## H671_2g5970 (Myosin-9) in Cricetulus griseus

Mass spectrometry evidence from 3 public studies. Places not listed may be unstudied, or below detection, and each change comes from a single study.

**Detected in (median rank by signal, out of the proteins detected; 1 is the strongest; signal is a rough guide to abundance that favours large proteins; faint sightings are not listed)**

- V79 cells	#250 of 2200 (1 study)
- CHO-K1 cells	#180 of 700 (2 studies, 54 to 300)

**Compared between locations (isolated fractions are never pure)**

- small extracellular vesicles vs soluble host cell protein, late death phase, in Cricetulus griseus CHO-K1 cells: 8.6-fold higher (n=2)